# NDUFA9 – NADH dehydrogenase [ubiquinone] 1 alpha subcomplex subunit 9, mitochondrial, Felis catus

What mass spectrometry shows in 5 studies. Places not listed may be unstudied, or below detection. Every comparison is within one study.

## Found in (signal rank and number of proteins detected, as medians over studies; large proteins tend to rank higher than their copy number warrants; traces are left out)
heart  rank 150 of 530 (1 study)
skeletal muscle  rank 340 of 2100 (1 study)
renal medulla  rank 390 of 2400 (1 study)
brain  rank 440 of 1300 (1 study)
renal cortex  rank 830 of 2600 (1 study)
oocytes  rank 1500 of 3200 (1 study)